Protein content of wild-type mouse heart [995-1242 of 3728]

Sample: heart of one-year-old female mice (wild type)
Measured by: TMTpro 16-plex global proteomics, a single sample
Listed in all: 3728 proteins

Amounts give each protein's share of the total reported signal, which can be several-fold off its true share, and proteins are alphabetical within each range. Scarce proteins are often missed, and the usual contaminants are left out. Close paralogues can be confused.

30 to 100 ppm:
Abhd11 – sn-1-specific diacylglycerol lipase ABHD11
Ace – Angiotensin-converting enzyme
Acin1 – Apoptotic chromatin condensation inducer in the nucleus
Acsf3 – Malonate--CoA ligase ACSF3, mitochondrial
Adhfe1 – Hydroxyacid-oxoacid transhydrogenase, mitochondrial
Adss2 – Adenylosuccinate synthetase isozyme 2
Ak4 – Adenylate kinase 4, mitochondrial
Amacr – Alpha-methylacyl-CoA racemase
Ank3 – Ankyrin-3
Apip – Methylthioribulose-1-phosphate dehydratase
Apmap – Adipocyte plasma membrane-associated protein
Arcn1 – Coatomer subunit delta
Arhgap1 – Rho GTPase-activating protein 1
Arpc5 – Actin-related protein 2/3 complex subunit 5
Asah1 – Acid ceramidase
Atad1 – Outer mitochondrial transmembrane helix translocase
Atl3 – Atlastin-3
Atp2a3 – Sarcoplasmic/endoplasmic reticulum calcium ATPase 3
Atxn10 – Ataxin-10
Blvra – Biliverdin reductase A
Btf3 – Transcription factor BTF3
Bzw1 – eIF5-mimic protein 2
C5 – Complement C5
Cab39 – Calcium-binding protein 39
Calu – Calumenin
Caprin1 – Caprin-1
Capza1 – F-actin-capping protein subunit alpha-1
Cav3 – Caveolin-3
Cbr3 – Carbonyl reductase [NADPH] 3
Ccdc90b – Coiled-coil domain-containing protein 90B, mitochondrial
Cdv3 – Protein CDV3
Celf2 – CUGBP Elav-like family member 2
Cfi – Complement factor I
Ckap4 – Cytoskeleton-associated protein 4
Clasp2 – CLIP-associating protein 2
Clpp – ATP-dependent Clp protease proteolytic subunit, mitochondrial
Cluh – Clustered mitochondria protein homolog
Cnn3 – Calponin-3
Col15a1 – Collagen alpha-1(XV) chain
Col4a2 – Collagen alpha-2(IV) chain
Cops3 – COP9 signalosome complex subunit 3
Coro1b – Coronin-1B
Cox17 – Cytochrome c oxidase copper chaperone
Cox7a2 – Cytochrome c oxidase subunit 7A2, mitochondrial
Cpn2 – Carboxypeptidase N subunit 2
Crk – Adapter molecule crk
Crkl – Crk-like protein
Csnk2a1 – Casein kinase II subunit alpha
Ctnnd1 – Catenin delta-1
Cttn – Src substrate cortactin
Cul1 – Cullin-1
Cul3 – Cullin-3
Cul5 – Cullin-5
Dag1 – Dystroglycan 1
Dap3 – Small ribosomal subunit protein mS29
Dbnl – Drebrin-like protein
Ddx17 – Probable ATP-dependent RNA helicase DDX17
Ddx6 – Probable ATP-dependent RNA helicase DDX6
Dhdh – Trans-1,2-dihydrobenzene-1,2-diol dehydrogenase
Dhx15 – ATP-dependent RNA helicase DHX15
Dnajb4 – DnaJ homolog subfamily B member 4
Dnajc11 – DnaJ homolog subfamily C member 11
Dpep1 – Dipeptidase 1
Dpysl3 – Dihydropyrimidinase-related protein 3
Dst – Dystonin
Dync1i2 – Cytoplasmic dynein 1 intermediate chain 2
Dysf – Dysferlin
Eif1ax – Eukaryotic translation initiation factor 1A, X-chromosomal
Eif2s3x – Eukaryotic translation initiation factor 2 subunit 3, X-linked
Eif3b – Eukaryotic translation initiation factor 3 subunit B
Eif3d – Eukaryotic translation initiation factor 3 subunit D
Eif3e – Eukaryotic translation initiation factor 3 subunit E
Eif3g – Eukaryotic translation initiation factor 3 subunit G
Eif3i – Eukaryotic translation initiation factor 3 subunit I
Eif3j2 – Eukaryotic translation initiation factor 3 subunit J-B
Eif4g2 – Eukaryotic translation initiation factor 4 gamma 2
Elavl1 – ELAV-like protein 1
Emilin1 – EMILIN-1
Enpep – Glutamyl aminopeptidase
Fbp2 – Fructose-1,6-bisphosphatase isozyme 2
Fgf1 – Fibroblast growth factor 1
Fus – RNA-binding protein FUS
Fxr1 – RNA-binding protein FXR1
G3bp1 – Ras GTPase-activating protein-binding protein 1
Glrx5 – Glutaredoxin-related protein 5, mitochondrial
Gmds – GDP-mannose 4,6 dehydratase
Gmpr2 – GMP reductase 2
Gna13 – Guanine nucleotide-binding protein subunit alpha-13
Gpcpd1 – Glycerophosphocholine phosphodiesterase GPCPD1
Gphn – Gephyrin
Gps1 – COP9 signalosome complex subunit 1
Gpx4 – Phospholipid hydroperoxide glutathione peroxidase GPX4
Grb2 – Growth factor receptor-bound protein 2
Gsr – Glutathione reductase, mitochondrial
Gucy1b1 – Guanylate cyclase soluble subunit beta-1
H6pd – GDH/6PGL endoplasmic bifunctional protein
Hars1 – Histidine--tRNA ligase, cytoplasmic
Hnrnpa1 – Heterogeneous nuclear ribonucleoprotein A1
Hnrnph1 – Heterogeneous nuclear ribonucleoprotein H
Hsd3b4 – NADPH-dependent 3-keto-steroid reductase Hsd3b4
Hspa12b – Heat shock 70 kDa protein 12B
Htra2 – Serine protease HTRA2, mitochondrial
Ide – Insulin-degrading enzyme
Ilf2 – Interleukin enhancer-binding factor 2
Impa1 – Inositol monophosphatase 1
Irgm1 – Immunity-related GTPase family M protein 1
Isoc1 – Isochorismatase domain-containing protein 1
Itgb3 – Integrin beta-3
Kank2 – KN motif and ankyrin repeat domain-containing protein 2
Kctd12 – BTB/POZ domain-containing protein KCTD12
Khdrbs1 – KH domain-containing, RNA-binding, signal transduction-associated protein 1
Lims1 – LIM and senescent cell antigen-like-containing domain protein 1
Lman1 – Protein ERGIC-53
Lmcd1 – LIM and cysteine-rich domains protein 1
Lnpep – Leucyl-cystinyl aminopeptidase
Ltf – Lactotransferrin
Man2c1 – Alpha-mannosidase 2C1
Mars1 – Methionine--tRNA ligase, cytoplasmic
Mat2a – S-adenosylmethionine synthase isoform type-2
Mfn1 – Mitofusin-1
Mif – Macrophage migration inhibitory factor
Mri1 – Methylthioribose-1-phosphate isomerase
Mrps27 – Small ribosomal subunit protein mS27
Msi2 – RNA-binding protein Musashi homolog 2
Mtap – S-methyl-5'-thioadenosine phosphorylase
Mtx1 – Metaxin-1
Myef2 – Myelin expression factor 2
Myot – Myotilin
Nadk2 – NAD kinase 2, mitochondrial
Naga – Alpha-N-acetylgalactosaminidase
Nans – N-acetylneuraminate-9-phosphate synthase
Napa – Alpha-soluble NSF attachment protein
Ndufaf4 – NADH dehydrogenase [ubiquinone] 1 alpha subcomplex assembly factor 4
Nfu1 – NFU1 iron-sulfur cluster scaffold homolog, mitochondrial
Nono – Non-POU domain-containing octamer-binding protein
Nqo2 – Ribosyldihydronicotinamide dehydrogenase [quinone]
Nrdc – Nardilysin
Nucb1 – Nucleobindin-1
Nudc – Nuclear migration protein nudC
Nudt2 – Bis(5'-nucleosyl)-tetraphosphatase [asymmetrical]
Ociad1 – OCIA domain-containing protein 1
Ostf1 – Osteoclast-stimulating factor 1
Otub1 – Ubiquitin thioesterase OTUB1
Oxnad1 – Oxidoreductase NAD-binding domain-containing protein 1
Oxsr1 – Serine/threonine-protein kinase OSR1
P01637 – Ig kappa chain V-V region T1
Pacsin3 – Protein kinase C and casein kinase II substrate protein 3
Palmd – Palmdelphin
Papss2 – Bifunctional 3'-phosphoadenosine 5'-phosphosulfate synthase 2
Pcbp2 – Poly(rC)-binding protein 2
Pck2 – Phosphoenolpyruvate carboxykinase [GTP], mitochondrial
Pcyt2 – Ethanolamine-phosphate cytidylyltransferase
Pdcd5 – Programmed cell death protein 5
Pdxdc1 – Pyridoxal-dependent decarboxylase domain-containing protein 1
Pdxk – Pyridoxal kinase
Plaa – Phospholipase A-2-activating protein
Podxl – Podocalyxin
Ppl – Periplakin
Ppp6r3 – Serine/threonine-protein phosphatase 6 regulatory subunit 3
Prkar2b – cAMP-dependent protein kinase type II-beta regulatory subunit
Prkcsh – Glucosidase 2 subunit beta
Psmb2 – Proteasome subunit beta type-2
Psmb3 – Proteasome subunit beta type-3
Psmb4 – Proteasome subunit beta type-4
Psmb5 – Proteasome subunit beta type-5
Psmb6 – Proteasome subunit beta type-6
Psmd5 – 26S proteasome non-ATPase regulatory subunit 5
Pspc1 – Paraspeckle component 1
Ptms – Parathymosin
Pycard – Apoptosis-associated speck-like protein containing a CARD
Q8VE95 – UPF0598 protein C8orf82 homolog
Rab18 – Ras-related protein Rab-18
Rab35 – Ras-related protein Rab-35
Rab5c – Ras-related protein Rab-5C
Rabggta – Geranylgeranyl transferase type-2 subunit alpha
Raly – RNA-binding protein Raly
Rbbp4 – Histone-binding protein RBBP4
Rheb – GTP-binding protein Rheb
Rock2 – Rho-associated protein kinase 2
Rpl18 – Large ribosomal subunit protein eL18
Rpl18a – Large ribosomal subunit protein eL20
Rpl23a – Large ribosomal subunit protein uL23
Rpl27 – Large ribosomal subunit protein eL27
Rpl30 – Large ribosomal subunit protein eL30
Rpl35a – Large ribosomal subunit protein eL33
Rpl7 – Large ribosomal subunit protein uL30
Rpl8 – Large ribosomal subunit protein uL2
Rps12 – Small ribosomal subunit protein eS12
Rps15a – Small ribosomal subunit protein uS8
Rps17 – Small ribosomal subunit protein eS17
Rps20 – Small ribosomal subunit protein uS10
Rps25 – Small ribosomal subunit protein eS25
Rps8 – Small ribosomal subunit protein eS8
Rufy3 – Protein RUFY3
Scrn3 – Secernin-3
Sec22b – Vesicle-trafficking protein SEC22b
Serpina3m – Serine protease inhibitor A3M
Sgta – Small glutamine-rich tetratricopeptide repeat-containing protein alpha
Sh3glb1 – Endophilin-B1
Slc25a1 – Tricarboxylate transport protein, mitochondrial
Slirp – SRA stem-loop-interacting RNA-binding protein, mitochondrial
Smpx – Small muscular protein
Smtn – Smoothelin
Snrnp70 – U1 small nuclear ribonucleoprotein 70 kDa
Snrpb – Small nuclear ribonucleoprotein-associated protein B
Snx1 – Sorting nexin-1
Snx3 – Sorting nexin-3
Spg7 – Mitochondrial inner membrane m-AAA protease component paraplegin
Srsf1 – Serine/arginine-rich splicing factor 1
Srsf3 – Serine/arginine-rich splicing factor 3
Stat3 – Signal transducer and activator of transcription 3
Stt3a – Dolichyl-diphosphooligosaccharide--protein glycosyltransferase subunit STT3A
Stxbp3 – Syntaxin-binding protein 3
Sugt1 – Protein SGT1 homolog
Suox – Sulfite oxidase, mitochondrial
Synpo – Synaptopodin
Synpo2 – Synaptopodin-2
Tars1 – Threonine--tRNA ligase 1, cytoplasmic
Tfrc – Transferrin receptor protein 1
Timm13 – Mitochondrial import inner membrane translocase subunit Tim13
Timm8a1 – Mitochondrial import inner membrane translocase subunit Tim8 A
Tjp2 – Tight junction protein 2
Tmem143 – Transmembrane protein 143
Tmem65 – Transmembrane protein 65
Tom1l2 – TOM1-like protein 2
Tpd52l2 – Tumor protein D54
Trim28 – Transcription intermediary factor 1-beta
Twf1 – Twinfilin-1
Twf2 – Twinfilin-2
Txndc17 – Thioredoxin domain-containing protein 17
Txnl1 – Thioredoxin-like protein 1
U2af2 – Splicing factor U2AF 65 kDa subunit
Uba2 – SUMO-activating enzyme subunit 2
Ubac1 – Ubiquitin-associated domain-containing protein 1
Uchl3 – Ubiquitin carboxyl-terminal hydrolase isozyme L3
Unc45b – Protein unc-45 homolog B
Upf1 – Regulator of nonsense transcripts 1
Usp15 – Ubiquitin carboxyl-terminal hydrolase 15
Usp7 – Ubiquitin carboxyl-terminal hydrolase 7
Vasp – Vasodilator-stimulated phosphoprotein
Vat1 – Synaptic vesicle membrane protein VAT-1 homolog
Vps13c – Intermembrane lipid transfer protein VPS13C
Vps29 – Vacuolar protein sorting-associated protein 29
Vps4a – Vacuolar protein sorting-associated protein 4A
Vwa1 – von Willebrand factor A domain-containing protein 1
Washc2 – WASH complex subunit 2
Wfs1 – Wolframin
Zmpste24 – CAAX prenyl protease 1 homolog